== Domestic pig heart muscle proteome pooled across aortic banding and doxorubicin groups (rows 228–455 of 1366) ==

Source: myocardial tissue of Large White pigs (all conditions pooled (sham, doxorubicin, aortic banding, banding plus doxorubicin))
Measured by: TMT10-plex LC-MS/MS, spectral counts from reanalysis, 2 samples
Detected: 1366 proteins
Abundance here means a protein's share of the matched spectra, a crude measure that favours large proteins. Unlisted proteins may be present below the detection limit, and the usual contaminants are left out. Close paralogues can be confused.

rank	gene or accession	protein	share (ppm)
228	PCCA	Propionyl-CoA carboxylase alpha chain, mitochondrial	710
229	NIT2	Omega-amidase NIT2	710
230	DPYSL3	Dihydropyrimidinase like 3	710
231	PHB2	Prohibitin	700
232	TUBA1A	Tubulin alpha-1A chain	700
233	RNH1	Ribonuclease inhibitor	700
234	PARVB	Sorting and assembly machinery component 50 homolog	700
235	A0A8D1MZ28	Inter-alpha-trypsin inhibitor heavy chain 4	680
236	LGALS1	Galectin-1	680
237	CYC1	Cytochrome c1, heme protein, mitochondrial	680
238	TAGLN	Transgelin	680
239	ACOT9	Acyl-CoA thioesterase 9	680
240	UQCRFS1	Ubiquinol-cytochrome c reductase, Rieske iron-sulfur polypeptide 1	670
241	UNC119B	Short-chain specific acyl-CoA dehydrogenase, mitochondrial	670
242	PKP2	Plakophilin-2	670
243	F6PXR6	Four and a half LIM domains protein 1	670
244	ALDOC	Fructose-bisphosphate aldolase	660
245	ECH1	Delta(3,5)-Delta(2,4)-dienoyl-CoA isomerase, mitochondrial	650
246	SLMAP	Sarcolemmal membrane-associated protein	640
247	A0A8D0VI39	Protein disulfide-isomerase	640
248	COX5A	Cytochrome c oxidase subunit 5A, mitochondrial	640
249	NDUFA13	NADH dehydrogenase [ubiquinone] 1 alpha subcomplex subunit 13	640
250	A0A4X1W4H6	Ig-like domain-containing protein	640
251	A0A8D1MTK0	Gelsolin	630
252	A0A4X1ULN5	Nidogen-1	630
253	A0A480JWG2	Calpain-2 catalytic subunit	630
254	H2AC1	Histone H2A	610
255	LOC106504547	Serpin domain-containing protein	610
256	CANX	Calnexin	610
257	PFN1	Profilin	610
258	grp-58	Protein disulfide-isomerase	610
259	LOC110255331	Uncharacterized protein	610
260	CFL2	Cofilin-2	610
261	GLUD1	Glutamate dehydrogenase 1, mitochondrial	610
262	A0A8D2C9W7	Multifunctional fusion protein	600
263	A0A8D1P3K3	Mitochondrial fission 1 protein	600
264	A0A8D1ACF8	Succinate-semialdehyde dehydrogenase, mitochondrial	600
265	LETM1	Mitochondrial proton/calcium exchanger protein	580
266	A0A8D1LYI4	Carnitine O-acetyltransferase	580
267	ATP5MG	ATP synthase F(0) complex subunit g, mitochondrial	580
268	A0A8D0RRW8	Annexin	580
269	A0A8D1J476	MICOS complex subunit MIC13	580
270	UQCRB	Cytochrome b-c1 complex subunit 7	580
271	HSPD1	60 kDa heat shock protein, mitochondrial	570
272	AK2	Adenylate kinase 3	570
273	A0A480WRN0	Acetyl-coenzyme A synthetase	570
274	DECR1	2,4-dienoyl-CoA reductase [(3E)-enoyl-CoA-producing], mitochondrial	570
275	IGHM	Ig mu chain C region	570
276	MYO1C	Unconventional myosin-Ic	560
277	A0A8D1SFY2	T-complex protein 1 subunit beta	560
278	CAVIN2	Caveolae associated protein 2	560
279	CP	Ceruloplasmin	560
280	PLIN4	Perilipin-4	560
281	DYSF	Dysferlin	540
282	KNSTRN	Isovaleryl-CoA dehydrogenase, mitochondrial	540
283	FN1	Fibronectin	540
284	MYL3	Myosin light chain 3	540
285	CTNNA3	Catenin alpha 3	540
286	CYB5R1	cytochrome-b5 reductase	540
287	Jup	Junction plakoglobin	540
288	A0A480XVY9	Fumarylacetoacetate hydrolase domain-containing protein 2	540
289	DCN	Decorin	530
290	ATP5PB	ATP synthase subunit b	530
291	COQ8A	Atypical kinase COQ8A, mitochondrial	530
292	A0A480YZG3	Dynamin-1-like protein	530
293	SPR	Sepiapterin reductase	530
294	ANK3	Ankyrin 3	530
295	SNTA1	Alpha-1-syntrophin	530
296	PRDX6	Peroxiredoxin-6	510
297	A0A480U5S0	Protein 4.1	510
298	ARF1	ADP ribosylation factor 1	510
299	MYL6	Myosin light polypeptide 6	510
300	HINT2	Histidine triad nucleotide binding protein 2	510
301	MYOT	Myotilin	500
302	NDUFB10	NADH dehydrogenase [ubiquinone] 1 beta subcomplex subunit 10	500
303	A0A8D1Q7Z4	Calpastatin	500
304	CAPNS1	Calpain small subunit 1	500
305	A0A8D0N618	Ig-like domain-containing protein	500
306	A0A480XZU6	Annexin	480
307	B0LY42	Basigin	480
308	ADPRHL1	Inactive ADP-ribosyltransferase ARH2	480
309	ISOC2	Isochorismatase domain containing 2	470
310	NCEH1	Neutral cholesterol ester hydrolase 1	470
311	MLIP	Muscular LMNA interacting protein	470
312	TUBB	Tubulin beta chain	470
313	ATP5ME	ATP synthase F(0) complex subunit e, mitochondrial	470
314	SH3BGR	SH3 domain binding glutamate rich protein	470
315	A0A480RQY4	Myosin-10	470
316	NDUFB7	NADH dehydrogenase [ubiquinone] 1 beta subcomplex subunit 7	470
317	HNRNPK	Heterogeneous nuclear ribonucleoprotein K	470
318	NPEPPS	Aminopeptidase	470
319	CKB	Creatine kinase B-type	470
320	A0A8D1MTF3	Integrin beta	470
321	A0A8D1A9W1	ATP synthase F(0) complex subunit f, mitochondrial	470
322	CYB5R3	NADH-cytochrome b5 reductase 3	470
323	A0A4X1UFJ9	Glycerol-3-phosphate dehydrogenase	470
324	HSPA4	Heat shock 70 kDa protein 4	470
325	A0A8D0YYE8	Ig-like domain-containing protein	460
326	NES	Nestin	460
327	HSPE1	10 kDa heat shock protein, mitochondrial	460
328	APOBEC2	mRNA(cytosine(6666)) deaminase	460
329	TCP1	T-complex protein 1 subunit alpha	460
330	A0A480PWJ1	glycogenin glucosyltransferase	460
331	A0A4X1VAT6	LIM domain 7	460
332	COMT	Catechol O-methyltransferase	460
333	RPS5	Small ribosomal subunit protein uS7	460
334	PCMT1	Protein-L-isoaspartate(D-aspartate) O-methyltransferase	460
335	A0A8D1Z818	Cysteine-rich protein 2	460
336	ALDH3A2	Aldehyde dehydrogenase family 3 member A2	460
337	SMYD1	[histone H3]-lysine(4) N-trimethyltransferase	440
338	CDH13	Cadherin-13	440
339	COX6C	Cytochrome c oxidase subunit 6C	440
340	GYS1	Glycogen [starch] synthase	440
341	SERPINA1	Alpha-1-antitrypsin	440
342	RPS27A	Ubiquitin-ribosomal protein eS31 fusion protein	440
343	A0A480S0T3	Stress-induced-phosphoprotein 1 isoform b	440
344	CDC37	Hsp90 co-chaperone Cdc37	440
345	A0A8D1DA85	Uncharacterized protein	440
346	ARHGDIA	Rho GDP-dissociation inhibitor 1	440
347	NDUFB4	NADH dehydrogenase [ubiquinone] 1 beta subcomplex subunit 4	440
348	PRELP	Proline and arginine rich end leucine rich repeat protein	430
349	PRDX3	Thioredoxin-dependent peroxide reductase, mitochondrial	430
350	ECI1	Enoyl-CoA delta isomerase 1, mitochondrial	430
351	SYNPO2L	Synaptopodin 2 like	430
352	A0A8D1I9E8	Carnitine O-palmitoyltransferase 2, mitochondrial	430
353	ACSF2	Medium-chain acyl-CoA ligase ACSF2, mitochondrial	430
354	A0A8D1N1G8	S-formylglutathione hydrolase	430
355	ART3	NAD(P)(+)--arginine ADP-ribosyltransferase	430
356	ECI2	Enoyl-CoA delta isomerase 2	430
357	ACAD9	Complex I assembly factor ACAD9, mitochondrial	410
358	ACTN4	Actinin alpha 4	410
359	A0A4X1UGF3	Cytosolic fatty-acid binding proteins domain-containing protein	410
360	SLC8A1	Sodium/calcium exchanger 1	400
361	A0A480IMF8	T-complex protein 1 subunit eta	400
362	ANKRD16	Rab GDP dissociation inhibitor	400
363	IARS2	Isoleucine--tRNA ligase, mitochondrial	400
364	DHRS11	Dehydrogenase/reductase SDR family member 11	400
365	IGHG6-2	IgG heavy chian constant region	400
366	A0A8D0Z5W5	Fibrinogen beta chain	400
367	A0A8D1R8N1	Tensin-1	380
368	CFL1	Cofilin-1	380
369	HP	Haptoglobin	380
370	SOD1	Superoxide dismutase [Cu-Zn]	380
371	PRKAR1A	cAMP-dependent protein kinase type I-alpha regulatory subunit	380
372	EPHX1	Epoxide hydrolase 1	380
373	PRKAR2A	cAMP-dependent protein kinase type II-alpha regulatory subunit	380
374	MYH3	Myosin heavy chain 3	380
375	CCT6A	T-complex protein 1 subunit zeta	380
376	EHD4	EH domain containing 4	370
377	ATP5MK	ATP synthase membrane subunit k	370
378	PPP1CB	Serine/threonine-protein phosphatase PP1-beta catalytic subunit	370
379	RSU1	Ras suppressor protein 1	370
380	LIMS1	LIM and senescent cell antigen-like-containing domain protein 1	370
381	A0A481D198	NADH dehydrogenase [ubiquinone] 1 alpha subcomplex subunit 12	370
382	RAB1A	Ras-related protein Rab-1A	370
383	YWHAB	Tyrosine 3-monooxygenase/tryptophan 5-monooxygenase activation protein beta	370
384	PGM5	Phosphoglucomutase 5	370
385	A0A480R601	Cysteine and glycine-rich protein 3	370
386	A0A481DAY5	Bifunctional epoxide hydrolase 2	370
387	SERPINC1	Antithrombin-III	360
388	LDHA	L-lactate dehydrogenase A chain	360
389	A0A8D1J0N1	Ig-like domain-containing protein	360
390	CALR	Calreticulin	360
391	MYL12A	Myosin light chain 12A	360
392	CCT4	T-complex protein 1 subunit delta	360
393	A0A4X1W5G6	UTP--glucose-1-phosphate uridylyltransferase	360
394	A0A480VWX5	Laminin subunit alpha-5	360
395	PRKACA	cAMP-dependent protein kinase catalytic subunit alpha	360
396	CTNNA1	Catenin alpha-1	360
397	MYH6	Myosin-6	340
398	A0A8D0Z0K9	NADH dehydrogenase [ubiquinone] 1 alpha subcomplex subunit 6	340
399	TIMM44	Mitochondrial import inner membrane translocase subunit TIM44	340
400	AK3	GTP:AMP phosphotransferase AK3, mitochondrial	340
401	YWHAH	Tyrosine 3-monooxygenase/tryptophan 5-monooxygenase activation protein eta	340
402	PPIF	Peptidyl-prolyl cis-trans isomerase	340
403	CLIC4	Chloride intracellular channel protein	340
404	RPS3	Small ribosomal subunit protein uS3	340
405	A0A480WDC3	T-complex protein 1 subunit gamma	340
406	FAM162A	Protein FAM162A	340
407	ACY1	Aminoacylase-1	340
408	A0A8D0Q1X4	Telethonin	340
409	MYH14	Myosin heavy chain 14	340
410	ME3	Malic enzyme	340
411	NME2	Nucleoside diphosphate kinase B	340
412	CALM1	Calmodulin 3	330
413	MVP	Major vault protein	330
414	A0A8D1H7F2	Catalase	330
415	RPLP0	Large ribosomal subunit protein uL10	330
416	CNN1	Calponin-1	330
417	PTGES2	Prostaglandin E synthase 2	330
418	KLHL41	BBSome complex member BBS5	330
419	SYNCRIP	Synaptotagmin binding cytoplasmic RNA interacting protein	330
420	RACK1	Small ribosomal subunit protein RACK1	330
421	A0A481ARR7	Alpha-aminoadipic semialdehyde dehydrogenase	330
422	COL14A1	Collagen alpha-1(XIV) chain	330
423	WDR1	WD repeat-containing protein 1	330
424	AASS	Alpha-aminoadipic semialdehyde synthase, mitochondrial	330
425	GC	Vitamin D-binding protein	310
426	SLC25A6	ADP/ATP translocase 3	310
427	OGN	Mimecan	310
428	COL6A6	Collagen type VI alpha 6 chain	310
429	TXN	Thioredoxin	310
430	HSPB6	Heat shock protein beta-6	310
431	A0A8D1XLB5	NADH:ubiquinone oxidoreductase subunit V3	310
432	A0A8D1HQR0	3-hydroxyisobutyrate dehydrogenase, mitochondrial	310
433	NDUFB5	NADH dehydrogenase [ubiquinone] 1 beta subcomplex subunit 5, mitochondrial	310
434	LOC100156325	Serpin domain-containing protein	310
435	A0A8D1QFN7	Pregnancy zone protein-like	310
436	NDUFS8	NADH dehydrogenase [ubiquinone] iron-sulfur protein 8, mitochondrial	310
437	NIPSNAP2	Nipsnap homolog 2	310
438	CHCHD3	Coiled-coil-helix-coiled-coil-helix domain containing 3	310
439	GSTZ1	maleylacetoacetate isomerase	310
440	ADIPOQ	Adiponectin, C1Q and collagen domain containing	310
441	ACAD8	Isobutyryl-CoA dehydrogenase, mitochondrial	310
442	ILF2	Interleukin enhancer-binding factor 2	300
443	AKR1B1	Aldo-keto reductase family 1 member B1	300
444	PSMC3	26S proteasome regulatory subunit 6A	300
445	PRDX2	Peroxiredoxin-2	300
446	IGHG1	IgG heavy chian constant region	300
447	HSD17B4	Peroxisomal multifunctional enzyme type 2	300
448	GSTP1	Glutathione S-transferase P	300
449	COL15A1	Collagen alpha-1(XV) chain	300
450	PTGR3	15-oxoprostaglandin 13-reductase	300
451	A0A4X1UPE2	J domain-containing protein	300
452	DSG2	Desmoglein 2	300
453	A0A480XDR9	Biglycan	300
454	RPN1	Dolichyl-diphosphooligosaccharide--protein glycosyltransferase subunit 1	300
455	A0A8D1IGG7	VAMP associated protein B and C	300